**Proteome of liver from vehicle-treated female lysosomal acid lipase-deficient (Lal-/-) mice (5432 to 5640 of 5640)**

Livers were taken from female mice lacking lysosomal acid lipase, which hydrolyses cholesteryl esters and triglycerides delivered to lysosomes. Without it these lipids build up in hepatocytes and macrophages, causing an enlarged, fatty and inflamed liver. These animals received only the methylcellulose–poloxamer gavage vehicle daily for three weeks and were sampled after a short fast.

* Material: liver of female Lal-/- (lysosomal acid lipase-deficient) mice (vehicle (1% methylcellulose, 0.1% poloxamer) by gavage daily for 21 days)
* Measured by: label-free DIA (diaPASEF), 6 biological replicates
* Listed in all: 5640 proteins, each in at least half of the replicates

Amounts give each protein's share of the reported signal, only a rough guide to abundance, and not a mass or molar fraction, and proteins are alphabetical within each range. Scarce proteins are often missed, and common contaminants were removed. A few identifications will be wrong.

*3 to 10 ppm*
* Protein AATF (Aatf)
* ATP-binding cassette sub-family A member 9 (Abca9)
* Multidrug resistance-associated protein 1 (Abcc1)
* ATP-binding cassette sub-family C member 5 (Abcc5)
* Alpha/beta hydrolase domain-containing protein 17B (Abhd17b)
* 1-acylglycerol-3-phosphate O-acyltransferase ABHD5 (Abhd5)
* Actin-binding LIM protein 3 (Ablim3)
* ALS2 C-terminal-like protein (Als2cl)
* Pancreatic alpha-amylase 2a5 (Amy2a5)
* Aldehyde oxidase 2 (Aox2)
* Tyrosine-protein kinase receptor UFO (Axl)
* Integrator complex assembly factor BRAT1 (Brat1)
* Girdin (Ccdc88a)
* Ubiquitin-conjugating enzyme E2 R1 (Cdc34)
* Serine/threonine-protein kinase MRCK gamma (Cdc42bpg)
* Cyclin-dependent kinase inhibitor 1C (Cdkn1c)
* CCR4-NOT transcription complex subunit 6-like (Cnot6l)
* Cytochrome c oxidase assembly factor 4 homolog, mitochondrial (COA4)
* Protein disulfide isomerase Creld1 (Creld1)
* Granulocyte-macrophage colony-stimulating factor receptor subunit alpha (Csf2ra)
* CTD small phosphatase-like protein 2 (Ctdspl2)
* Cytoplasmic tRNA 2-thiolation protein 1 (Ctu1)
* Cytochrome P450 4A12A (Cyp4a12a)
* Death-associated protein 1 (Dap)
* Death-associated protein kinase 2 (Dapk2)
* Death-associated protein kinase 3 (Dapk3)
* Probable ATP-dependent RNA helicase DDX49 (Ddx49)
* DENN domain-containing protein 11 (Dennd11)
* Polyprenol dehydrogenase (Dhrsx)
* DnaJ homolog subfamily B member 2 (Dnajb2)
* 2-(3-amino-3-carboxypropyl)histidine synthase subunit 2 (Dph2)
* tRNA-dihydrouridine(20) synthase [NAD(P)+]-like (Dus2)
* Eukaryotic translation initiation factor 2D (Eif2d)
* Engulfment and cell motility protein 3 (Elmo3)
* Elongator complex protein 2 (Elp2)
* Ectonucleoside triphosphate diphosphohydrolase 6 (Entpd6)
* Ephrin type-A receptor 2 (Epha2)
* Ecotropic viral integration site 5 protein (Evi5)
* F-box only protein 9 (Fbxo9)
* FHF complex subunit HOOK-interacting protein 1B (Fhip1b)
* Filamin A-interacting protein 1-like (Filip1l)
* Formin-1 (Fmn1)
* FAD-dependent oxidoreductase domain-containing protein 1 (Foxred1)
* Glucose-induced degradation protein 8 homolog (Gid8)
* GTPase IMAP family member GIMD1 (Gimd1)
* G-patch domain and KOW motifs-containing protein (Gpkow)
* G-protein coupled receptor family C group 5 member C (Gprc5c)
* GrpE protein homolog 2, mitochondrial (Grpel2)
* General transcription factor IIH subunit 1 (Gtf2h1)
* General transcription factor IIH subunit 3 (Gtf2h3)
* Translation factor Guf1, mitochondrial (Guf1)
* Histone deacetylase 3 (Hdac3)
* Protein deacetylase HDAC6 (Hdac6)
* Protein HEXIM1 (Hexim1)
* BLOC-3 complex member HPS4 (Hps4)
* BLOC-2 complex member HPS6 (Hps6)
* Integrator complex subunit 12 (Ints12)
* BTB/POZ domain-containing adapter for CUL3-mediated RhoA degradation protein 3 (Kctd10)
* Lysine-specific histone demethylase 1B (Kdm1b)
* DISP complex protein LRCH3 (Lrch3)
* U6 snRNA-associated Sm-like protein LSm8 (Lsm8)
* Alpha-mannosidase 2x (Man2a2)
* Dual specificity mitogen-activated protein kinase kinase 5 (Map2k5)
* Matrilin-2 (Matn2)
* Methylated-DNA--protein-cysteine methyltransferase (Mgmt)
* Glutathione S-transferase 3, mitochondrial (Mgst3)
* Target of rapamycin complex subunit LST8 (Mlst8)
* Myocardin-related transcription factor A (Mrtfa)
* Mitochondrial ribosome-associated GTPase 1 (Mtg1)
* Methylenetetrahydrofolate reductase (NADPH) (Mthfr)
* Unconventional myosin-X (Myo10)
* Neurochondrin (Ncdn)
* Negative elongation factor D (Nelfcd)
* Nuclear transcription factor Y subunit alpha (Nfya)
* Nitric oxide synthase-interacting protein (Nosip)
* Nurim (Nrm)
* Neuropilin-2 (Nrp2)
* Histone-lysine N-methyltransferase NSD3 (Nsd3)
* Inositol polyphosphate 5-phosphatase OCRL (Ocrl)
* Protein-arginine deiminase type-2 (Padi2)
* Serine/threonine-protein kinase PAK 1 (Pak1)
* Myomegalin (Pde4dip)
* Peroxisome assembly protein 12 (Pex12)
* Piezo-type mechanosensitive ion channel component 1 (Piezo1)
* GPI ethanolamine phosphate transferase 3, catalytic subunit (Pigo)
* Type 2 phosphatidylinositol 4,5-bisphosphate 4-phosphatase (Pip4p2)
* Phospholipase A1 member A (Pla1a)
* Secretory phospholipase A2 receptor (Pla2r1)
* Urokinase plasminogen activator surface receptor (Plaur)
* Pleckstrin homology domain-containing family M member 1 (Plekhm1)
* Patatin-like phospholipase domain-containing protein 2 (Pnpla2)
* DNA-directed RNA polymerase I subunit RPA34 (Polr1g)
* Serine/threonine-protein phosphatase 2A 56 kDa regulatory subunit beta isoform (Ppp2r5b)
* Tyrosine-protein phosphatase non-receptor type 7 (Ptpn7)
* Guanine nucleotide exchange factor for Rab-3A (Rab3il1)
* Ral GTPase-activating protein subunit alpha-1 (Ralgapa1)
* Probable RNA-binding protein 19 (Rbm19)
* RNA 3'-terminal phosphate cyclase-like protein (Rcl1)
* Ral guanine nucleotide dissociation stimulator-like 2 (Rgl2)
* E3 ubiquitin-protein ligase RNF25 (Rnf25)
* Roundabout homolog 1 (Robo1)
* Regulation of nuclear pre-mRNA domain-containing protein 1A (Rprd1a)
* Regulation of nuclear pre-mRNA domain-containing protein 2 (Rprd2)
* Ribosomal RNA processing protein 1 homolog A (Rrp1)
* Semaphorin-4D (Sema4d)
* Sentrin-specific protease 3 (Senp3)
* Protein SERAC1 (Serac1)
* Na(+)/dicarboxylate cotransporter 3 (Slc13a3)
* Solute carrier family 15 member 3 (Slc15a3)
* Mitochondrial adenyl nucleotide antiporter SLC25A25 (Slc25a25)
* Mitochondrial glutathione transporter SLC25A40 (Slc25a40)
* Solute carrier family 38 member 10 (Slc38a10)
* Nonsense-mediated mRNA decay factor SMG5 (Smg5)
* Sorting nexin-10 (Snx10)
* Signal recognition particle 19 kDa protein (Srp19)
* Stefin-1 (Stfa1)
* Transcription initiation factor TFIID subunit 6 (Taf6)
* TBC1 domain family member 23 (Tbc1d23)
* Transducin beta-like protein 3 (Tbl3)
* Transmembrane protein 176A (Tmem176a)
* Transmembrane protein 62 (Tmem62)
* Tumor necrosis factor receptor superfamily member 1B (Tnfrsf1b)
* Transportin-2 (Tnpo2)
* Mitochondrial import receptor subunit TOM6 homolog (Tomm6)
* TP53-binding protein 1 (Tp53bp1)
* Protein-tyrosine sulfotransferase 1 (Tpst1)
* tRNA (adenine(58)-N(1))-methyltransferase catalytic subunit TRMT61A (Trmt61a)
* TSC22 domain family protein 4 (Tsc22d4)
* Tetratricopeptide repeat protein 32 (Ttc32)
* Thioredoxin domain-containing protein 16 (Txndc16)
* UBX domain-containing protein 7 (Ubxn7)
* Unconventional prefoldin RPB5 interactor (Uri1)
* U3 small nucleolar RNA-associated protein 25 homolog (Utp25)
* U3 small nucleolar RNA-associated protein 6 homolog (Utp6)
* Wings apart-like protein homolog (Wapl)
* WD repeat-containing protein 47 (Wdr47)
* GATOR2 complex protein WDR59 (Wdr59)
* WD repeat-containing protein 74 (Wdr74)
* Palmitoyltransferase ZDHHC5 (Zdhhc5)
* AN1-type zinc finger protein 2B (Zfand2b)
* Zinc finger FYVE domain-containing protein 21 (Zfyve21)
* Zinc fingers and homeoboxes protein 1 (Zhx1)
* Zinc finger protein 512 (Znf512)
* E3 ubiquitin-protein ligase ZNF598 (Znf598)

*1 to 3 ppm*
* Serine/threonine-protein kinase LMTK1 (Aatk)
* Protein Abitram (Abitram)
* Polyunsaturated fatty acid lipoxygenase ALOX12 (Alox12)
* Arfaptin-2 (Arfip2)
* Ataxin-1 (Atxn1)
* CD151 antigen (Cd151)
* Centrin-3 (Cetn3)
* Coilin (Coil)
* Triacylglycerol hydrolase DDHD2 (Ddhd2)
* Diphthine methyltransferase (Dph7)
* FYVE, RhoGEF and PH domain-containing protein 3 (Fgd3)
* Formin-binding protein 1-like (Fnbp1l)
* Guanine nucleotide-binding protein-like 3-like protein (Gnl3l)
* Golgi reassembly-stacking protein 1 (Gorasp1)
* Biotin--protein ligase (Hlcs)
* Hepatocyte nuclear factor 1-alpha (Hnf1a)
* Iron-sulfur cluster assembly 1 homolog, mitochondrial (Isca1)
* Interferon-stimulated 20 kDa exonuclease-like 2 (Isg20l2)
* Kin of IRRE-like protein 1 (Kirrel1)
* Protein KRI1 homolog (Kri1)
* Serine/threonine-protein kinase LMTK2 (Lmtk2)
* Latent-transforming growth factor beta-binding protein 2 (Ltbp2)
* Latent-transforming growth factor beta-binding protein 4 (Ltbp4)
* Transcription factor MafG (Mafg)
* Hepatocyte growth factor receptor (Met)
* Carbohydrate-responsive element-binding protein (Mlxipl)
* Multimerin-2 (Mmrn2)
* N-acylneuraminate-9-phosphatase (Nanp)
* Next to BRCA1 gene 1 protein (Nbr1)
* Neuroguidin (Ngdn)
* Nucleolar protein 3 (Nol3)
* Protein mono-ADP-ribosyltransferase PARP16 (Parp16)
* [Pyruvate dehydrogenase (acetyl-transferring)] kinase isozyme 4, mitochondrial (Pdk4)
* Peroxisomal targeting signal 2 receptor (Pex7)
* Pogo transposable element with ZNF domain (Pogz)
* Protein phosphatase 1 regulatory subunit 14B (Ppp1r14b)
* Presenilin-2 (Psen2)
* Periodic tryptophan protein 1 homolog (Pwp1)
* Sperm motility kinase X (Q8C0X8)
* RB1-inducible coiled-coil protein 1 (Rb1cc1)
* E3 ubiquitin-protein ligase RNF149 (Rnf149)
* Inactive tyrosine-protein kinase transmembrane receptor ROR1 (Ror1)
* RNA polymerase II-associated protein 1 (Rpap1)
* Serum amyloid A-2 protein (Saa2)
* SR-related and CTD-associated factor 8 (Scaf8)
* Selenoprotein H (Selenoh)
* Sodium-dependent phosphate transporter 2 (Slc20a2)
* SWI/SNF-related matrix-associated actin-dependent regulator of chromatin subfamily A-like protein 1 (Smarcal1)
* Thrombospondin-2 (Thbs2)
* Transmembrane 6 superfamily member 1 (Tm6sf1)
* Lysoplasmalogenase TMEM86B (Tmem86b)
* TNFAIP3-interacting protein 1 (Tnip1)
* TNFAIP3-interacting protein 2 (Tnip2)
* Three-prime repair exonuclease 1 (Trex1)
* Intermembrane lipid transfer protein VPS13B (Vps13b)
* mRNA decay activator protein ZFP36L2 (Zfp36l2)
* Abscission/NoCut checkpoint regulator (Zfyve19)
* Protein zyg-11 homolog B (Zyg11b)

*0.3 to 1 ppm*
* Disks large homolog 2 (Dlg2)
* Eukaryotic translation initiation factor 2-alpha kinase 3 (Eif2ak3)
* General transcription and DNA repair factor IIH helicase subunit XPD (Ercc2)
* Protein FAM185A (Fam185a)
* Neutral amino acid transporter A (Slc1a4)
* Ubiquitin carboxyl-terminal hydrolase 33 (Usp33)

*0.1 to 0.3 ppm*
* N(6)-adenosine-methyltransferase catalytic subunit METTL3 (Mettl3)